Ccdc47, PAT complex subunit CCDC47 in Mus musculus [Q9D024] (entries 1 to 184 of 368)

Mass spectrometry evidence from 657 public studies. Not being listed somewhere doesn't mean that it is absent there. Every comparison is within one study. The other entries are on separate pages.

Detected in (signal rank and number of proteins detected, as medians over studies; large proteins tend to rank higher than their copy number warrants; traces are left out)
- calvaria	#290 of 4600 (1 study)
- colon epithelium (Mus musculus with Citrobacter rodentium)	#580 of 6300 (1 study)
- liver-recruited macrophages	#530 of 4600 (1 study)
- cardiac endothelial cells	#360 of 2100 (1 study)
- pancreatic cancer organoids	#570 of 5100 (1 study)
- hepatoma cells	#820 of 8600 (1 study)
- Neuro-2a cells	#670 of 5200 (4 studies, 280 to 880)
- lung fibroblasts	#800 of 7100 (1 study)
- NSC-34 cells	#770 of 6300 (1 study)
- LM3 cells	#740 of 5800 (1 study)
- colon epithelial cells	#740 of 4700 (5 studies, 600 to 1300)
- MH22a cells	#860 of 6300 (1 study)
- gastric epithelial cells	#720 of 4400 (1 study)
- dorsal root ganglion	#990 of 7900 (3 studies, 970 to 1400)
- fibroblasts	#910 of 6400 (2 studies, 870 to 940)
- forebrain excitatory neurons	#780 of 4700 (1 study)
- B16-F10 cells	#1000 of 7400 (1 study)
- pancreatic cancer cells	#980 of 7100 (1 study)
- embryo head	#1000 of 7400 (1 study)
- lymph node T cells	#1000 of 7000 (1 study)
- hepatocytes	#770 of 3900 (5 studies, 500 to 1500)
- submandibular gland	#780 of 3900 (1 study)
- cortical neurons (Mus musculus with West Nile virus)	#890 of 4800 (1 study)
- Paneth cells (Mus musculus with Salmonella enterica)	#870 of 4600 (1 study)
- podocytes	#960 of 5500 (2 studies, 840 to 1100)
- primary myoblasts	#930 of 5000 (2 studies, 850 to 1000)
- KP-1 cells	#800 of 3600 (1 study)
- diaphragm	#1000 of 6100 (1 study)
- cortical GFP-negative cells	#840 of 3900 (2 studies, 320 to 1400)
- immortalized macrophages	#950 of 4900 (1 study)
- granulosa cells	#770 of 3200 (1 study)
- small cell lung cancer cells	#1000 of 5700 (1 study)
- Y1 cells	#800 of 3400 (1 study)
- IMG microglial cells	#1200 of 7700 (2 studies, 840 to 1600)
- pancreatic islets	#1200 of 7200 (4 studies, 710 to 1500)
- liver sinusoidal endothelial cells	#1100 of 6500 (1 study)
- Paneth cells	#960 of 4600 (1 study)
- sublingual gland	#920 of 3900 (1 study)
- pancreas	#1200 of 7000 (3 studies, 1100 to 1700)
- cultured microglia	#1200 of 7000 (1 study)
- TtT/GF cells	#660 of 2000 (1 study)
- B16 cells	#1100 of 5600 (1 study)
- alveolar type 2 cells	#910 of 3700 (1 study)
- MPC3 cells	#770 of 2500 (1 study)
- MIN6 cells	#1200 of 5600 (2 studies, 1000 to 1300)
- LLC cells	#1100 of 5500 (1 study)
- naive CD4+ T cells	#960 of 3800 (3 studies, 850 to 1200)
- KPK cells	#940 of 3700 (1 study)
- intestinal organoids	#1100 of 4600 (3 studies, 930 to 2600)
- Purkinje cells	#820 of 2600 (1 study)
- brain endothelial cells	#1100 of 4300 (5 studies, 750 to 1500)
- lineage-negative bone marrow cells	#1000 of 4000 (1 study)
- intestinal epithelial cells	#1400 of 7300 (1 study)
- femur	#1300 of 6200 (1 study)
- microglia	#1200 of 5600 (10 studies, middle half 1200 to 1600)
- blood progenitor cells	#1500 of 8300 (1 study)
- ileum	#1300 of 6100 (1 study)
- forearm bone	#1300 of 6400 (1 study)
- RAW264.7 cells	#1200 of 5100 (4 studies, 1100 to 2800)
- cardiomyocytes	#1200 of 5500 (3 studies, 900 to 1900)
- splenic red pulp macrophages	#1300 of 6400 (1 study)
- cortical neurons	#1200 of 5500 (7 studies, 550 to 2300)
- CLU177 cells	#1100 of 4100 (1 study)
- J774A.1 cells	#1300 of 5900 (1 study)
- leukemia stem cells	#1300 of 6100 (2 studies, 1000 to 1600)
- glomeruli	#1700 of 9700 (1 study)
- preosteoclasts	#1300 of 5600 (1 study)
- hematopoietic progenitor cells	#1400 of 6600 (1 study)
- cancer-associated fibroblasts	#1300 of 5500 (1 study)
- bone marrow inflammatory monocytes	#1400 of 6700 (1 study)
- macrophages	#1300 of 5500 (2 studies, 1200 to 1400)
- lung adenocarcinoma cells	#1300 of 5500 (1 study)
- glomerular endothelial cells	#1100 of 4000 (1 study)
- cortical projection neurons	#670 of 1400 (1 study)
- pelvis	#1400 of 6100 (1 study)
- muscle-tendon junction	#1000 of 3400 (1 study)
- pericytes	#1300 of 5000 (1 study)
- spinal cord macrophages	#1600 of 8400 (1 study)
- liver endothelial cells	#1100 of 4100 (1 study)
- muscle satellite cells	#930 of 2700 (1 study)
- liver	#1300 of 4800 (87 studies, middle half 1000 to 1600)
- NCU10K cells	#1100 of 3600 (1 study)
- Hoxb8-derived macrophages	#1300 of 5100 (2 studies, 1100 to 1500)
- spermatocytes	#1500 of 7000 (1 study)
- forebrain	#1600 of 7600 (1 study)
- proximal colon	#1400 of 5900 (1 study)
- CD8+ T cells	#1500 of 6500 (14 studies, middle half 1400 to 2100)
- primary hepatocytes	#1300 of 4900 (2 studies, 870 to 1800)
- distal colon	#1500 of 6000 (1 study)
- lung	#1400 of 5700 (18 studies, middle half 1000 to 2400)
- lymph node fibroblastic reticular cells	#990 of 2800 (1 study)
- intestine	#1700 of 7600 (3 studies, 1500 to 2100)
- tenocytes	#1500 of 6200 (1 study)
- astrocytes	#1600 of 6800 (2 studies, 1400 to 1800)
- bEnd.3 cells	#1400 of 5300 (2 studies)
- type II pneumocytes	#780 of 1600 (1 study)
- pulmonary artery smooth muscle cells	#920 of 2200 (1 study)
- mast cells	#1600 of 6600 (1 study)
- NIH-3T3 cells	#1400 of 4900 (7 studies, 670 to 2100)
- intestinal crypts	#1200 of 3800 (2 studies, 930 to 1500)
- cultured hippocampal neurons	#1300 of 4400 (1 study)
- osteoclasts	#1200 of 3400 (1 study)
- jejunum	#1500 of 5400 (3 studies, 750 to 3400)
- mesangial cells	#1200 of 3500 (1 study)
- peritoneal macrophages	#1700 of 6800 (1 study)
- reprogrammed hepatocytes	#1300 of 3800 (1 study)
- C2C12 myotubes	#1200 of 3600 (3 studies, 810 to 2200)
- BMA3.1A7 cells	#1500 of 5500 (1 study)
- primary neurons	#2000 of 9200 (1 study)
- embryonic fibroblasts	#1400 of 4800 (26 studies, middle half 1200 to 1800)
- lacrimal gland	#790 of 1500 (1 study)
- intestinal crypt (Paneth cell-enriched)	#660 of 1000 (1 study)
- intestinal villus	#670 of 1000 (1 study)
- BV-2 cells	#1600 of 6200 (3 studies, 1600 to 2300)
- immortalized bone marrow-derived macrophages	#1400 of 4300 (4 studies, 1300 to 1600)
- heart left ventricle	#1400 of 4600 (4 studies, 1300 to 1800)
- N9 microglia	#1700 of 6300 (1 study)
- peritoneal mast cells	#1400 of 4700 (1 study)
- cortical thymic epithelial cells	#1200 of 2900 (1 study)
- muscle stem cells	#1600 of 5900 (2 studies, 1600 to 1700)
- retinal progenitor cells	#1500 of 4700 (1 study)
- calvarial osteoblasts	#1500 of 4800 (1 study)
- tendon	#1200 of 3000 (2 studies, 1100 to 1200)
- cytotoxic T cells	#1800 of 6600 (5 studies, 1600 to 2000)
- kidney tubules	#1700 of 6100 (2 studies)
- RIL-175 cells	#970 of 1900 (1 study)
- T-cell blasts	#1400 of 4100 (1 study)
- natural killer cells	#1500 of 4600 (2 studies)
- bone marrow-derived dendritic cells	#1200 of 2900 (2 studies)
- bone marrow-derived dendritic cells (Mus musculus with Murine coronavirus)	#1100 of 2600 (1 study)
- gonadal white adipocytes	#2000 of 7600 (1 study)
- T cells	#1800 of 6100 (3 studies, 1500 to 2200)
- muscle	#1300 of 3500 (1 study)
- cortical astrocytes	#1800 of 6500 (1 study)
- bone marrow-derived macrophages	#1500 of 4300 (12 studies, middle half 1200 to 1800)
- induced regulatory T cells	#1400 of 3800 (1 study)
- Th2 cells	#1900 of 7200 (2 studies, 1300 to 2600)
- bone marrow monocytes	#1500 of 4100 (1 study)
- Pfa1 embryonic fibroblasts	#1000 of 1900 (1 study)
- neural retina	#1800 of 6200 (2 studies)
- kidney	#1700 of 5700 (21 studies, middle half 1500 to 2300)
- Pfa1 cells	#1500 of 4100 (1 study)
- spleen B cells	#1800 of 5900 (2 studies, 1700 to 1800)
- mixed forebrain culture	#1300 of 3300 (1 study)
- sperm	#1500 of 4200 (3 studies, 990 to 1800)
- EpH4 cells	#990 of 1800 (1 study)
- lung tumor-derived cells	#990 of 1800 (1 study)
- B cells	#1800 of 6000 (3 studies, 1400 to 2100)
- paw skin	#2000 of 6900 (2 studies, 1800 to 2100)
- glomerulus	#1700 of 5100 (4 studies, 1400 to 2400)
- small intestine	#2000 of 6900 (1 study)
- thoracic aorta	#2100 of 7900 (1 study)
- skeletal muscle fibers	#980 of 1700 (2 studies, 960 to 1000)
- peritoneal exudate cells	#1700 of 4700 (1 study)
- lung tumor	#1700 of 5000 (2 studies, 1500 to 1900)
- γδT17 cells	#1900 of 6100 (1 study)
- activated B cells	#2200 of 7800 (2 studies, 2100 to 2200)
- CD4+ T cells	#2100 of 7100 (7 studies, 1700 to 2300)
- ML-1 cells	#2100 of 7000 (1 study)
- Th17 cells	#1700 of 4600 (2 studies, 1500 to 1900)
- bone marrow neutrophils	#1600 of 4100 (2 studies, 1500 to 1700)
- ovary	#2100 of 6900 (2 studies, 1700 to 2400)
- thalamus	#2400 of 8800 (1 study)
- gastrocnemius muscle	#1500 of 3400 (5 studies, 940 to 1900)
- visceral adipose tissue	#2400 of 8700 (1 study)
- spinal cord stem cell cultures	#1800 of 4900 (1 study)
- skin fibroblasts	#1900 of 5400 (1 study)
- subcutaneous adipose tissue	#2400 of 8700 (1 study)
- CGR8 cells	#2000 of 6000 (1 study)
- marginal zone B cells	#1800 of 4900 (1 study)
- embryonic cerebral cortex	#2000 of 6200 (2 studies, 1800 to 2300)
- splenic marginal zone B cells	#1800 of 4900 (1 study)
- colon	#1600 of 3900 (9 studies, middle half 1500 to 2200)
- cortico-hippocampal neurons	#1600 of 3800 (1 study)
- spinal cord neural stem cells	#1900 of 5400 (1 study)
- thymus	#2300 of 7800 (3 studies, 1500 to 3400)
- GT1-7 cells	#1600 of 3700 (1 study)
- small intestine epithelium	#1700 of 4200 (2 studies, 1600 to 1800)
- lung neutrophils	#1700 of 4000 (2 studies, 1300 to 2000)
- soleus muscle	#1900 of 4900 (4 studies, 760 to 2900)
- kidney glomerulus	#2500 of 8800 (1 study)
- stomach	#2300 of 7700 (3 studies, 1700 to 3300)
- hippocampal neurons	#2300 of 7300 (2 studies, 1700 to 2900)
- prostate	#1500 of 3100 (2 studies, 1400 to 1600)